Caenorhabditis elegans Thioredoxin domain-containing protein 17 (CELE_Y71H2AR.1)

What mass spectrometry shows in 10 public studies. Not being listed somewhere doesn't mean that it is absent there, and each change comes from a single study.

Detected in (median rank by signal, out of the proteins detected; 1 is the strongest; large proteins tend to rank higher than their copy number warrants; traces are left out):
* whole body; no. 910 of 5100 (3 studies, 870 to 1500)
* dauer larva; no. 760 of 3100 (1 study)
* larva; no. 800 of 3300 (1 study)
* whole organism; no. 1500 of 4100 (2 studies, 990 to 2000)
* young adult; no. 1800 of 4900 (3 studies, 550 to 2900)

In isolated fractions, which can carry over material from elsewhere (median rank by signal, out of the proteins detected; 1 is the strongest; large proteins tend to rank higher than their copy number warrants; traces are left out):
* whole-animal lysate, soluble fraction; no. 1000 of 4000 (1 study)

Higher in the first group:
* soluble fraction of lysate from non-synchronized hsp-17 deletion Caenorhabditis elegans heated at 37 °C | added Sip1 vs no added chaperone | 1.6x (n=4)

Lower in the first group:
* whole adult Caenorhabditis elegans worms fed E. coli HT115 | adult day 12 vs adult day 2, both control RNAi | 1.5x (n=5)